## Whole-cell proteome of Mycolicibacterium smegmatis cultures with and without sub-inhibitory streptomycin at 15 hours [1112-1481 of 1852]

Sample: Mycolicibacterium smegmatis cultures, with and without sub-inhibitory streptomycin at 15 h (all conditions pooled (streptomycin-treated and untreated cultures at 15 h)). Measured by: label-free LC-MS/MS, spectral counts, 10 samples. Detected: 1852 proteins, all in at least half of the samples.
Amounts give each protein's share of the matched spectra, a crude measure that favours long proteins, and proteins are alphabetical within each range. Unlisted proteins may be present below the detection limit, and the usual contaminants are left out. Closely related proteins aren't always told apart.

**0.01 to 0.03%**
  Holo-[acyl-carrier-protein] synthase (acpS)
  Adenine phosphoribosyltransferase (apt)
  arginine deiminase (arcA)
  asparagine synthase (glutamine-hydrolyzing) (asnB)
  catechol 1,2-dioxygenase (catA)
  cytidine deaminase (cdd)
  CinA-like protein (cinA)
  Coproporphyrin III ferrochelatase (cpfC)
  sulfate ABC transporter, ATP-binding protein (cysA)
  sulfate adenylyltransferase, small subunit (cysD)
  Diaminopimelate epimerase (dapF)
  dCTP deaminase, dUMP-forming (dcd)
  Deoxyguanosinetriphosphate triphosphohydrolase-like protein (dgt)
  ectoine synthase (ectC)
  Hercynine oxygenase (egtB)
  Probable hercynylcysteine sulfoxide lyase (egtE)
  Erythritol/L-threitol dehydrogenase (eltD)
  FAD-containing monooxygenase EthA (ethA)
  ethanolamine ammonia-lyase, light chain (eutC)
  Medium/long-chain-fatty-acid--CoA/3-oxocholest-4-en-26-oate--CoA ligase (fadD19)
  HTH-type transcriptional activator FasR (fasR)
  putative ferredoxin FdxA (FdxA)
  2-amino-4-hydroxy-6- hydroxymethyldihydropteridine pyrophosphokinase (folK)
  dihydropteroate synthase (folP)
  signal recognition particle-docking protein FtsY (ftsY)
  4-aminobutyrate transaminase (gabT)
  galactokinase (galK)
  galactose-1-phosphate uridylyltransferase (galT)
  Alpha-maltose-1-phosphate synthase (glgM)
  Bifunctional protein GlmU (glmU)
  Phosphoribosyl-ATP pyrophosphatase (hisE)
  Imidazole glycerol phosphate synthase subunit HisF (hisF)
  hydrogenase accessory protein HypB (hypB)
  hydrogenase assembly chaperone HypC/HupF (hypC)
  Inositol 2-dehydrogenase (iolG)
  3-oxosteroid 1-dehydrogenase (ksdD)
  3-ketosteroid-9-alpha-monooxygenase, ferredoxin reductase component (kshB)
  signal peptidase I (lepB)
  Octanoyltransferase (lipB)
  Lipoprotein LpqB (lpqB)
  Diaminopimelate decarboxylase (lysA)
  4-alpha-glucanotransferase (malQ)
  naphthoate synthase (menB)
  transcription-repair coupling factor (mfd)
  Peptide chaperone MftB (mftB)
  tRNA-specific 2-thiouridylase MnmA (mnmA)
  molybdopterin converting factor, subunit 2 (moaE)
  DUF3566 domain-containing protein (MSMEG_0007)
  ppe family protein (MSMEG_0064)
  translation initiation factor IF-2 protein (MSMEG_0069)
  1-phosphofructokinase (MSMEG_0086)
  probable transcriptional regulatory protein (MSMEG_0092)
  Putative S-adenosyl-L-methionine-dependent methyltransferase MSMEG_0093 (MSMEG_0093)
  peroxisomal hydratase-dehydrogenase-epimerase (MSMEG_0096)
  cyclase/dehydrase family protein (MSMEG_0129)
  probable conserved mce associated membrane protein (MSMEG_0143)
  transcriptional regulator, GntR family protein (MSMEG_0179)
  RNA polymerase sigma-70 factor, family protein (MSMEG_0219)
  secreted protein (MSMEG_0221)
  ribosyldihydronicotinamide dehydrogenase (quinone) (MSMEG_0284)
  FMN-dependent monooxygenase (MSMEG_0339)
  acetyltransferase (MSMEG_0356)
  amidohydrolase 2 (MSMEG_0362)
  MaoC like domain protein (MSMEG_0371)
  conserved domain protein (MSMEG_0399)
  allophanate hydrolase subunit 2 (MSMEG_0435)
  aldehyde dehydrogenase (MSMEG_0455)
  Metallopeptidase DUF4344 (MSMEG_0466)
  putative lipoprotein (MSMEG_0472)
  Formamidase (MSMEG_0484)
  transcriptional regulator, TetR family protein (MSMEG_0532)
  ABC nitrate/sulfonate/bicarbonate transporter, ATPase subunit (MSMEG_0551)
  Acyl-CoA thioesterase (MSMEG_0580)
  acyl-CoA synthase (MSMEG_0599)
  glyoxalase family protein (MSMEG_0608)
  Mycothiol-dependent maleylpyruvate isomerase metal-binding domain-containing protein (MSMEG_0682)
  Oxidoreductase, molybdopterin-binding subunit (MSMEG_0685)
  oxidoreductase (MSMEG_0686)
  glycosyl hydrolase family protein 76 (MSMEG_0740)
  metallo-beta-lactamase superfamily protein (MSMEG_0775)
  membrane protein (MSMEG_0814)
  KANL3/Tex30 alpha/beta hydrolase-like domain-containing protein (MSMEG_0824)
  Fis family transcriptional regulator (MSMEG_0833)
  tuberculin related peptide (MSMEG_0834)
  amidohydrolase family protein (MSMEG_0883)
  succinic semialdehyde dehydrogenase (MSMEG_0889)
  dihydrodipicolinate reductase (MSMEG_0894)
  eptc-inducible aldehyde dehydrogenase (MSMEG_0900)
  Transmembrane protein (MSMEG_0987)
  Secreted protein (MSMEG_1016)
  MSMEG_1041
  Hexapeptide transferase family protein (MSMEG_1055)
  phosphohydrolase (MSMEG_1061)
  Hydrolase (MSMEG_1078)
  Uncharacterized protein (MSMEG_1089)
  glycosyl transferase, group 2 family protein (MSMEG_1097)
  acyl-CoA synthase (MSMEG_1098)
  nitrilase/cyanide hydratase and apolipoprotein N-acyltransferase (MSMEG_1120)
  formyl-coenzyme A transferase (MSMEG_1154)
  cadmium inducible protein cadi (MSMEG_1174)
  DUF7159 domain-containing protein (MSMEG_1188)
  UPF0336 protein MSMEG_1342 (MSMEG_1342)
  DinB superfamily protein (MSMEG_1356)
  ABC transporter, ATP-binding protein (MSMEG_1366)
  Threonine rich protein (MSMEG_1393)
  glucose-methanol-choline oxidoreductase (MSMEG_1428)
  Luciferase-like domain-containing protein (MSMEG_1514)
  PduH protein (MSMEG_1550)
  oxidoreductase (MSMEG_1566)
  Alpha/beta hydrolase family protein (MSMEG_1567)
  peptidase M22, glycoprotease (MSMEG_1578)
  Anti-sigma-D factor RsdA sigma factor binding region domain-containing protein (MSMEG_1600)
  pyrimidine-specific ribonucleoside hydrolase RihA (MSMEG_1621)
  periplasmic sensor signal transduction histidine kinase (MSMEG_1637)
  Peptidase M20 domain-containing protein 2 (MSMEG_1679)
  CsbD-like domain-containing protein (MSMEG_1770)
  dehydrogenase (MSMEG_1794)
  RsbW protein (MSMEG_1803)
  Nucleoside triphosphate pyrophosphatase (MSMEG_1811)
  phosphomannomutase/phosphoglucomutase (MSMEG_1834)
  thymidylate kinase (MSMEG_1873)
  Abasic site processing protein (MSMEG_1891)
  Biotinylated protein TB7.3 homolog (MSMEG_1917)
  Peptidase metallopeptidase domain-containing protein (MSMEG_1936)
  molybdopterin biosynthesis protein MoeB (MSMEG_1937)
  Hydrolase, alpha/beta fold family protein (MSMEG_1940)
  ABC1 family protein (MSMEG_1954)
  alcohol dehydrogenase (MSMEG_1977)
  two-component system response regulator (MSMEG_2064)
  methyltransferase type 12 (MSMEG_2067)
  acyl-CoA dehydrogenase family protein (MSMEG_2070)
  secreted protein (MSMEG_2112)
  dihydroxyacetone kinase, L subunit (MSMEG_2122)
  PAS domain-containing protein (MSMEG_2192)
  MSMEG_2263
  3-hydroxyacyl-CoA dehydrogenase type-2 (MSMEG_2279)
  cysteine desulfurase (MSMEG_2357)
  Uncharacterized protein (MSMEG_2376)
  DUF2469 family protein (MSMEG_2443)
  DUF2237 domain-containing protein (MSMEG_2446)
  SsuA/THI5-like domain-containing protein (MSMEG_2458)
  4-aminobutyrate aminotransferase (MSMEG_2487)
  gamma-glutamylisopropylamide synthetase (MSMEG_2595)
  ElaA protein (MSMEG_2614)
  Conserved hypothetical alanine rich protein (MSMEG_2622)
  Tat (twin-arginine translocation) pathway signal sequence domain protein (MSMEG_2623)
  domain of unknown function (306) family protein (MSMEG_2661)
  antibiotic biosynthesis monooxygenase domain protein (MSMEG_2688)
  putative secreted alanine rich protein (MSMEG_2761)
  inositol-1-monophosphatase (MSMEG_2762)
  NADPH-dependent fmn reductase (MSMEG_2800)
  mycobacterial family protein 11 protein (MSMEG_2850)
  glyoxalase/bleomycin resistance protein/dioxygenase superfamily protein (MSMEG_2942)
  Putative pre-16S rRNA nuclease (MSMEG_3026)
  ABC transporter ATP-binding protein (MSMEG_3056)
  Oxidoreductase, zinc-binding dehydrogenase family protein (MSMEG_3094)
  SUF system FeS assembly protein, NifU family protein (MSMEG_3126)
  ABC transporter ATP-binding protein, possibly in EF-3 subfamily protein (MSMEG_3140)
  LAO/AO transport system ATPase (MSMEG_3160)
  ferredoxin-dependent glutamate synthase 1 (MSMEG_3225)
  glutamate synthase, NADH/nadph, small subunit (MSMEG_3226)
  acyl-CoA thioesterase II (MSMEG_3228)
  DNA-binding response regulator, LuxR family protein (MSMEG_3240)
  SalK (MSMEG_3253)
  L-xylulose reductase (MSMEG_3262)
  Uncharacterized protein (MSMEG_3328)
  Uncharacterized protein (MSMEG_3514)
  serine/threonine dehydratase family protein (MSMEG_3532)
  VOC domain-containing protein (MSMEG_3560)
  ribose transport ATP-binding protein RbsA (MSMEG_3602)
  Oxidoreductase, zinc-binding dehydrogenase family protein (MSMEG_3603)
  sorbitol utilization protein SOU2 (MSMEG_3604)
  oxidoreductase (MSMEG_3663)
  acyl-CoA synthase (MSMEG_3767)
  acyl-CoA dehydrogenase (MSMEG_3783)
  Phage shock protein A (IM30) (MSMEG_3804)
  amidohydrolase 3 (MSMEG_3861)
  precorrin-8X methylmutase (MSMEG_3872)
  DUF4333 domain-containing protein (MSMEG_3884)
  Low molecular weight antigen MTB12 (MSMEG_3903)
  LppK protein (MSMEG_3904)
  Two component transcriptional regulatory protein devr (MSMEG_3944)
  lactate 2-monooxygenase (MSMEG_3962)
  N-carbamoyl-L-amino acid amidohydrolase (MSMEG_4014)
  transcriptional regulator, GntR family protein (MSMEG_4042)
  amidohydrolase 2 (MSMEG_4043)
  2-deoxy-D-gluconate 3-dehydrogenase (MSMEG_4117)
  Oxidoreductase, short chain dehydrogenase/reductase family protein (MSMEG_4125)
  Hydrolase, isochorismatase family protein (MSMEG_4126)
  D-ribose-binding periplasmic protein RbsB (MSMEG_4172)
  Activator of Hsp90 ATPase homologue 1/2-like C-terminal domain-containing protein (MSMEG_4176)
  phosphoglycolate phosphatase, chromosomal (MSMEG_4183)
  Cell envelope protein (MSMEG_4187)
  DUF3090 domain-containing protein (MSMEG_4192)
  Uncharacterized protein (MSMEG_4195)
  glutamine amidotransferase (MSMEG_4214)
  UDP-N-acetylmuramoyl-tripeptide--D-alanyl-D- alanine ligase (MSMEG_4231)
  cyclase/dehydrase (MSMEG_4251)
  integral membrane protein (MSMEG_4287)
  Low molecular weight protein-tyrosine-phosphatase (MSMEG_4309)
  Conserved hypothetical proline rich protein (MSMEG_4349)
  Uncharacterized protein (MSMEG_4353)
  dehydrogenase/reductase SDR family protein member 10 (MSMEG_4382)
  Mucin (MSMEG_4399)
  periplasmic binding protein (MSMEG_4560)
  DNA polymerase III, delta subunit (MSMEG_4572)
  phosphoglycerate mutase family protein (MSMEG_4579)
  ATPase associated with various cellular activities (MSMEG_4583)
  putative oxidoreductase YisS (MSMEG_4650)
  D-oliose 4-ketoreductase (MSMEG_4652)
  sugar ABC transporter substrate-binding protein (MSMEG_4658)
  sugar kinase, ribokinase family protein (MSMEG_4661)
  deoxyribose-phosphate aldolase superfamily protein (MSMEG_4662)
  putative acyl-CoA dehydrogenase (MSMEG_4826)
  transcriptional regulator, TetR family protein (MSMEG_4847)
  Uncharacterized protein (MSMEG_4909)
  Sua5/YciO/YrdC/YwlC family protein (MSMEG_4948)
  3'(2'),5-bisphosphonucleoside 3'(2')-phosphohydrolase (MSMEG_4977)
  YhaN AAA domain-containing protein (MSMEG_5002)
  LprC protein (MSMEG_5005)
  Lipoprotein (MSMEG_5017)
  alcohol dehydrogenase, zinc-containing (MSMEG_5021)
  EcsC protein family protein (MSMEG_5048)
  short chain alcohol dehydrogenase (MSMEG_5053)
  Suppressor of fused-like domain-containing protein (MSMEG_5057)
  General stress protein 17M-like domain-containing protein (MSMEG_5062)
  Mg/Co/Ni transporter MgtE (MSMEG_5065)
  nudix hydrolase (MSMEG_5118)
  Probable monoacyl phosphatidylinositol tetramannoside-binding protein LpqW (MSMEG_5130)
  Putative pterin-4-alpha-carbinolamine dehydratase (MSMEG_5150)
  regulatory protein GntR, HTH (MSMEG_5201)
  Hydrolase, alpha/beta fold family protein (MSMEG_5209)
  Hydrolase (MSMEG_5210)
  universal stress protein family protein (MSMEG_5245)
  NAD(P)H nitroreductase acg (MSMEG_5246)
  acyl-CoA synthase (MSMEG_5291)
  Seven-bladed beta-propeller protein MSMEG_5308 (MSMEG_5308)
  Uncharacterized protein (MSMEG_5325)
  deoxyribonuclease (MSMEG_5440)
  2-hydroxy-3-oxopropionate reductase (MSMEG_5477)
  Uncharacterized protein (MSMEG_5484)
  Metallo-beta-lactamase domain-containing protein (MSMEG_5509)
  Secreted protein (MSMEG_5557)
  ABC transporter ATP-binding protein (MSMEG_5571)
  amino-acid acetyltransferase (MSMEG_5612)
  ABC transporter domain-containing protein (MSMEG_5645)
  DNA-binding protein (MSMEG_5685)
  Cyclase/dehydrase (MSMEG_5690)
  DNA or RNA helicase of superfamily protein II (MSMEG_5706)
  polysaccharide deacetylase family protein (MSMEG_5728)
  monooxygenase (MSMEG_5732)
  universal stress protein family protein (MSMEG_5733)
  Uncharacterized protein (MSMEG_5750)
  transcriptional regulatory protein (MSMEG_5784)
  glyoxalase family protein (MSMEG_5827)
  Dyp-type peroxidase (MSMEG_5829)
  aldehyde dehydrogenase (NAD) family protein (MSMEG_5859)
  short chain dehydrogenase (MSMEG_5862)
  3-hydroxyisobutyrate dehydrogenase family protein (MSMEG_5884)
  short chain dehydrogenase (MSMEG_5885)
  enoyl-CoA hydratase (MSMEG_5886)
  Mammalian cell entry protein (MSMEG_5894)
  virulence factor mce family protein (MSMEG_5897)
  Uncharacterized protein (MSMEG_5927)
  enoyl-CoA hydratase (MSMEG_6001)
  coenzyme A transferase, subunit A (MSMEG_6002)
  coenzyme A transferase, subunit B (MSMEG_6003)
  pigment production hydroxylase (MSMEG_6038)
  cation ABC transporter, periplasmic cation-binding protein, putative (MSMEG_6047)
  Uncharacterized tRNA/rRNA methyltransferase MSMEG_6073/MSMEI_5913 (MSMEG_6073)
  LpqE protein (MSMEG_6078)
  D-amino acid deaminase (MSMEG_6095)
  D-isomer specific 2-hydroxyacid dehydrogenase (MSMEG_6126)
  two-component system response regulator (MSMEG_6128)
  secreted protein (MSMEG_6180)
  cysteine synthase/cystathionine beta-synthase family protein (MSMEG_6203)
  GatB/Yqey domain protein (MSMEG_6214)
  SIMPL domain-containing protein (MSMEG_6215)
  ATPase family protein associated with various cellular activities (AAA) (MSMEG_6219)
  two-component system, regulatory protein (MSMEG_6236)
  metallo-beta-lactamase superfamily protein, putative (MSMEG_6278)
  FAD binding domain protein (MSMEG_6283)
  transcription elongation factor GreA (MSMEG_6292)
  ABC transporter, ATP-binding protein (MSMEG_6309)
  penicillin-binding protein, transpeptidase (MSMEG_6319)
  DUF732 domain-containing protein (MSMEG_6395)
  antigen 85-C (MSMEG_6396)
  putative enoyl-CoA hydratase (MSMEG_6558)
  methylmalonyl-CoA carboxyltransferase 12S subunit (MSMEG_6577)
  NADH:flavin oxidoreductase/nadh oxidase (MSMEG_6603)
  short chain dehydrogenase (MSMEG_6662)
  EvbL (MSMEG_6750)
  3-hydroxybutyryl-CoA dehydrogenase (MSMEG_6791)
  ABC transporter ATP-binding protein (MSMEG_6802)
  putative transcriptional regulatory protein (MSMEG_6913)
  Soj family protein (MSMEG_6939)
  UDP-N-acetylenolpyruvoylglucosamine reductase (murB)
  8-oxo-(d)GTP phosphatase (mutT1)
  Probable nicotinate-nucleotide adenylyltransferase (nadD)
  Pyridoxal 5'-phosphate synthase subunit PdxT (pdxT)
  Acyltransferase PE (pE)
  Prephenate dehydratase (pheA)
  Penicillin-binding protein 1A (ponA1)
  phosphate acetyltransferase (pta)
  phosphoribosylformylglycinamidine cyclo-ligase (purM)
  phosphoribosylformylglycinamidine synthase, PurS protein (purS)
  Formate-dependent phosphoribosylglycinamide formyltransferase (purT)
  Large ribosomal subunit protein bL31 (rpmE)
  Small ribosomal subunit protein bS18B (rpsR2)
  Holliday junction branch migration complex subunit RuvA (ruvA)
  protein-export membrane protein SecD (secD)
  thiamine biosynthesis protein ThiS (thiS)
  Topoisomerase subunit TopoN (topoN)
  tRNA (guanine-N1)-methyltransferase (trmD)
  Anthranilate phosphoribosyltransferase (trpD)
  tRNA pseudouridine synthase B (truB)
  exodeoxyribonuclease III (xth)

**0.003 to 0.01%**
  Alanine dehydrogenase (ald)
  Phospho-2-dehydro-3-deoxyheptonate aldolase AroG (aroG)
  cob(I)alamin adenosyltransferase (cobO)
  dihydrodipicolinate reductase, N-terminus domain protein (dapB)
  Decaprenylphosphoryl-beta-D-ribose oxidase (dprE1)
  dihydroneopterin aldolase (folB)
  Aspartyl/glutamyl-tRNA(Asn/Gln) amidotransferase subunit C (gatC)
  D-inositol 3-phosphate glycosyltransferase (mshA)
  Uncharacterized protein (MSMEG_0052)
  ESX-1 secretion-associated protein EspH (MSMEG_0080)
  Thiamine-binding protein domain-containing protein (MSMEG_0231)
  Uncharacterized protein (MSMEG_0416)
  aminotransferase class-III (MSMEG_0782)
  Uncharacterized protein (MSMEG_0842)
  cell division control protein Cdc48 (MSMEG_0858)
  polyphosphate kinase 2 superfamily protein (MSMEG_0915)
  DUF3109 family protein (MSMEG_0938)
  GTP cyclohydrolase II (MSMEG_1038)
  Tagatose-1,6-bisphosphate aldolase GatY (MSMEG_1375)
  Uncharacterized protein (MSMEG_1929)
  PDZ domain family protein (MSMEG_1958)
  DUF6285 domain-containing protein (MSMEG_2068)
  superfamily protein I DNA or RNA helicase (MSMEG_2174)
  LppZ protein (MSMEG_2369)
  amidohydrolase 3 (MSMEG_2431)
  transcriptional regulator, TetR family protein (MSMEG_2553)
  DUF3000 domain-containing protein (MSMEG_2779)
  Photosystem I assembly BtpA (MSMEG_3114)
  HTH-type transcriptional repressor AcnR (MSMEG_3142)
  soluble secreted antigen MPT53 (MSMEG_3543)
  D-amino acid deaminase (MSMEG_3786)
  3-hydroxyisobutyrate dehydrogenase (MSMEG_4123)
  [NAD+] benzaldehyde dehydrogenase (MSMEG_4165)
  short chain dehydrogenase (MSMEG_4188)
  MmpS3 protein (MSMEG_4265)
  adenylate cyclase, putative (MSMEG_4302)
  phosphoglycerate mutase (MSMEG_4305)
  short chain dehydrogenase (MSMEG_4330)
  probable serine/threonine-protein kinase PknH, putative (MSMEG_4595)
  DUF732 domain-containing protein (MSMEG_4689)
  Carboxyl transferase domain protein (MSMEG_4717)
  ferredoxin-dependent glutamate synthase (MSMEG_5594)
  immunogenic protein MPT63 (MSMEG_5617)
  SMP-30/Gluconolactonase/LRE-like region domain-containing protein (MSMEG_5629)
  probable ferredoxin/ferredoxin--NADP reductase (MSMEG_5681)
  LpqG protein (MSMEG_6109)
  transcriptional regulator, PadR family protein (MSMEG_6227)
  UDP-N-acetylglucosamine 1-carboxyvinyltransferase (murA)
  trehalose-phosphatase (otsB)
  L-seryl-tRNA selenium transferase (selA)
  Homoserine kinase (thrB)
  Thymidylate synthase (thyA)
  Topoisomerase subunit TopoM (topoM)